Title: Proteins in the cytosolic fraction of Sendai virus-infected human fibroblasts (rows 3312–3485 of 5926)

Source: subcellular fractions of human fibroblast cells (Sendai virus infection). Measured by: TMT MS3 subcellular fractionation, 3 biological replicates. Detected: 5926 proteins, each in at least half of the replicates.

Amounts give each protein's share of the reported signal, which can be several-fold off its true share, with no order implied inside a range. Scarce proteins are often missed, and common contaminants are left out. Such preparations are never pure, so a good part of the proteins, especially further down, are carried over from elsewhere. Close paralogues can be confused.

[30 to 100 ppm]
Beta-centractin (ACTR1B); Adipose-secreted signaling protein (ADISSP); Protein argonaute-1 (AGO1); Ankyrin repeat domain-containing protein 27 (ANKRD27); Ankyrin repeat domain-containing protein 40 (ANKRD40); AP-1 complex subunit sigma-1A (AP1S1); Amyloid-beta A4 precursor protein-binding family A member 1 (APBA1); Apolipoprotein L2 (APOL2); Amyloid-beta precursor protein (APP); Armadillo-like helical domain-containing protein 3 (ARMH3); Arylsulfatase B (ARSB); Histone chaperone ASF1B (ASF1B); V-type proton ATPase 116 kDa subunit a 1 (ATP6V0A1); BPTF-associated chromatin complex component 1 (BACC1); BAG family molecular chaperone regulator 1 (BAG1); Breast cancer metastasis-suppressor 1 (BRMS1).
UPF0690 protein C1orf52 (C1orf52); UPF0415 protein C7orf25 (C7orf25); Splicing factor Cactin (CACTIN); CDK2-associated and cullin domain-containing protein 1 (CACUL1); Peripheral plasma membrane protein CASK (CASK); Coiled-coil domain-containing protein 117 (CCDC117); Coiled-coil domain-containing protein 186 (CCDC186); Coiled-coil domain-containing protein 90B, mitochondrial (CCDC90B); Coiled-coil domain-containing protein 97 (CCDC97); Cell division cycle protein 16 homolog (CDC16); Anaphase-promoting complex subunit CDC26 (CDC26); Cdc42 effector protein 1 (CDC42EP1); Cell division cycle-associated protein 3 (CDCA3); Cilia- and flagella-associated protein 36 (CFAP36); CCR4-NOT transcription complex subunit 2 (CNOT2); Protein canopy homolog 2 (CNPY2).
Collagen alpha-1(XI) chain (COL11A1); Carboxypeptidase Q (CPQ); Cytokine receptor-like factor 3 (CRLF3); Alpha-crystallin B chain (CRYAB); Catenin alpha-2 (CTNNA2); Dipeptidyl peptidase 1 (CTSC); DCN1-like protein 5 (DCUN1D5); DNA damage-binding protein 2 (DDB2); Probable ATP-dependent RNA helicase DDX56 (DDX56); Putative pre-mRNA-splicing factor ATP-dependent RNA helicase DHX32 (DHX32); DnaJ homolog subfamily C member 11 (DNAJC11); Protein C-mannosyl-transferase DPY19L1 (DPY19L1); Transcription factor E2F4 (E2F4); Nondiscriminating glutamyl-tRNA synthetase EARS2, mitochondrial (EARS2); Histone-lysine N-methyltransferase EHMT2 (EHMT2); EGF domain-specific O-linked N-acetylglucosamine transferase (EOGT).
Endoplasmic reticulum-Golgi intermediate compartment protein 1 (ERGIC1); F-box only protein 4 (FBXO4); Fasciculation and elongation protein zeta-2 (FEZ2); Pre-mRNA 3'-end-processing factor FIP1 (FIP1L1); FAD synthase (FLAD1); FLYWCH family member 2 (FLYWCH2); Formin-2 (FMN2); Folylpolyglutamate synthase, mitochondrial (FPGS); Transcriptional repressor p66-alpha (GATAD2A); Ganglioside-induced differentiation-associated protein 2 (GDAP2); Gem-associated protein 6 (GEMIN6); Glucose-induced degradation protein 8 homolog (GID8); Golgin subfamily A member 5 (GOLGA5); Golgi phosphoprotein 3 (GOLPH3); Golgi SNAP receptor complex member 2 (GOSR2); G patch domain-containing protein 1 (GPATCH1).
Heat shock 70 kDa protein 1-like (HSPA1L); Protein HTATIP2 (HTATIP2); Hyccin (HYCC1); Intraflagellar transport protein 81 homolog (IFT81); Interleukin-6 receptor subunit beta (IL6ST); Intersectin-2 (ITSN2); Katanin p60 ATPase-containing subunit A1 (KATNA1); Uncharacterized protein KIAA0930 (KIAA0930); Histone-lysine N-methyltransferase 2D (KMT2D); Phosphatidate phosphatase LPIN2 (LPIN2); Leucine-rich repeat-containing protein 20 (LRRC20); Volume-regulated anion channel subunit LRRC8C (LRRC8C); Mitogen-activated protein kinase kinase kinase 3 (MAP3K3); Mitogen-activated protein kinase kinase kinase 5 (MAP3K5); Magnesium-dependent phosphatase 1 (MDP1); [F-actin]-monooxygenase MICAL2 (MICAL2).
Target of rapamycin complex subunit LST8 (MLST8); Mannosyl-oligosaccharide glucosidase (MOGS); Multiple PDZ domain protein (MPDZ); Large ribosomal subunit protein mL50 (MRPL50); Small ribosomal subunit protein uS5m (MRPS5); RNA-binding protein Musashi homolog 2 (MSI2); Unconventional myosin-XIX (MYO19); NAD kinase 2, mitochondrial (NADK2); Condensin-2 complex subunit H2 (NCAPH2); Nuclear cap-binding protein subunit 3 (NCBP3); NCK-interacting protein with SH3 domain (NCKIPSD); Neuronal calcium sensor 1 (NCS1); NF-kappa-B inhibitor beta (NFKBIB); Ninein (NIN); Protein NipSnap homolog 3A (NIPSNAP3A); NOP protein chaperone 1 (NOPCHAP1).
NPC intracellular cholesterol transporter 2 (NPC2); GTPase NRas (NRAS); ORC ubiquitin ligase 1 (OBI1); [Pyruvate dehydrogenase [acetyl-transferring]]-phosphatase 1, mitochondrial (PDP1); Peflin (PEF1); Prefoldin subunit 4 (PFDN4); PHD finger protein 23 (PHF23); Pleckstrin homology domain-containing family G member 2 (PLEKHG2); Protein O-glucosyltransferase 2 (POGLUT2); DNA-directed RNA polymerase III subunit RPC3 (POLR3C); Serine/threonine-protein kinase D2 (PRKD2); PH and SEC7 domain-containing protein 3 (PSD3); Receptor-type tyrosine-protein phosphatase F (PTPRF); PX domain-containing protein kinase-like protein (PXK); Pyridine nucleotide-disulfide oxidoreductase domain-containing protein 1 (PYROXD1); Ras-related protein Rab-23 (RAB23).
Ras-related protein Rab-2B (RAB2B); Ras-related protein Rab-32 (RAB32); Ras-related protein Rab-34 (RAB34); Ras-related protein Rab-3A (RAB3A); Ral GTPase-activating protein subunit beta (RALGAPB); Ras association domain-containing protein 1 (RASSF1); RNA-binding protein 6 (RBM6); E3 ubiquitin-protein ligase RNF34 (RNF34); Replication protein A 32 kDa subunit (RPA2); Large ribosomal subunit protein uL29 (RPL35); Ribosomal protein S6 kinase delta-1 (RPS6KC1); Ras-related protein R-Ras (RRAS); Succinate dehydrogenase [ubiquinone] iron-sulfur subunit, mitochondrial (SDHB); Vesicle-trafficking protein SEC22b (SEC22B); Septin-8 (SEPTIN8); SEC14 domain and spectrin repeat-containing protein 1 (SESTD1).
Histone-lysine N-methyltransferase SETD2 (SETD2); Shugoshin 2 (SGO2); Sphingosine-1-phosphate lyase 1 (SGPL1); SH3 domain-containing protein 19 (SH3D19); SKA complex subunit 1 (SKA1); Solute carrier family 12 member 6 (SLC12A6); Sarcolemmal membrane-associated protein (SLMAP); Nonsense-mediated mRNA decay factor SMG7 (SMG7); Synaptosomal-associated protein 23 (SNAP23); SNARE-associated protein Snapin (SNAPIN); SNF-related serine/threonine-protein kinase (SNRK); Sperm-associated antigen 7 (SPAG7); Cohesin subunit SA-1 (STAG1); Stromal interaction molecule 1 (STIM1); Suppressor of fused homolog (SUFU); Small ubiquitin-related modifier 3 (SUMO3).
Transcription initiation factor TFIID subunit 2 (TAF2); TBC1 domain family member 1 (TBC1D1); Terminal nucleotidyltransferase 5A (TENT5A); Transcription factor Dp-1 (TFDP1); Tissue factor pathway inhibitor 2 (TFPI2); Cytotoxic granule associated RNA binding protein TIA1 (TIA1); Protein timeless homolog (TIMELESS); Transducin-like enhancer protein 3 (TLE3); Tumor necrosis factor receptor type 1-associated DEATH domain protein (TRADD); TNF receptor-associated factor 5 (TRAF5); E3 ubiquitin-protein ligase TRAF7 (TRAF7); Trafficking protein particle complex subunit 10 (TRAPPC10); Trafficking protein particle complex subunit 9 (TRAPPC9); E3 ubiquitin-protein ligase TRIM33 (TRIM33); tRNA (guanine(27)-N(2))-dimethyltransferase (TRMT1L); tRNA (adenine(58)-N(1))-methyltransferase catalytic subunit TRMT61A (TRMT61A).
tRNA-splicing endonuclease subunit Sen34 (TSEN34); Thiosulfate sulfurtransferase/rhodanese-like domain-containing protein 2 (TSTD2); Tetratricopeptide repeat protein 5 (TTC5); TELO2-interacting protein 1 homolog (TTI1); Gamma-taxilin (TXLNG); Ubiquitin-conjugating enzyme E2 A (UBE2A); Ubiquitin carboxyl-terminal hydrolase 25 (USP25); Ubiquitin carboxyl-terminal hydrolase 9Y (USP9Y); UV radiation resistance-associated gene protein (UVRAG); Vacuolar protein-sorting-associated protein 25 (VPS25); WD repeat-containing protein 7 (WDR7); WD repeat-containing protein 75 (WDR75); WD repeat-containing protein 91 (WDR91); YTH domain-containing family protein 1 (YTHDF1).